# SMD3, Small nuclear ribonucleoprotein Sm D3 in Saccharomyces cerevisiae [P43321]

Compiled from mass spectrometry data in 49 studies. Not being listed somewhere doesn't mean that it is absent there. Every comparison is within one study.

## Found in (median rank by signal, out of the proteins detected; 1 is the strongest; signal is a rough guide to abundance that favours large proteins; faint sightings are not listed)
cultured cells; #1800 of 3700 (44 studies, middle half 1400 to 2000)

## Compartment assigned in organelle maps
nucleus; yeast cells

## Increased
37 °C vs 23 °C in wild type — mitochondria isolated from Saccharomyces cerevisiae YPH499 cells — 1.8x (n=4)

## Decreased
12 °C vs 30 °C — Saccharomyces cerevisiae bioethanol strain Ethanol Red grown in anaerobic glucose-limited chemostats — 3.6x (n=3)

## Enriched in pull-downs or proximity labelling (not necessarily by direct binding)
Lsm1-TAP pull-down vs total extract — TAP-tag purifications from Saccharomyces cerevisiae cells vs total protein extract of Saccharomyces cerevisiae cells — 5x (n=3)
Lsm7-TAP pull-down vs total extract — TAP-tag purifications from Saccharomyces cerevisiae cells vs total protein extract of Saccharomyces cerevisiae cells — 400x (n=3)
Pab1-TAP pull-down vs total extract — TAP-tag purifications from Saccharomyces cerevisiae cells vs total protein extract of Saccharomyces cerevisiae cells — 4.4x (n=3)
Hsp78-GFP pull-down vs control pull-down — anti-GFP pull-downs from Saccharomyces cerevisiae cells grown in galactose medium — quantified only in WT Hsp78-GFP (n=4)
Prp43-TAP pull-down vs untagged control pull-down — TAP pull-downs from Saccharomyces cerevisiae BY4741 cells grown in YPD — quantified only in Prp43-TAP (n=4)
FLAG-tagged Jlp2 pull-down vs HA-tagged Jlp2 control — anti-FLAG pull-downs from Saccharomyces cerevisiae cells — 7.8x (n=4)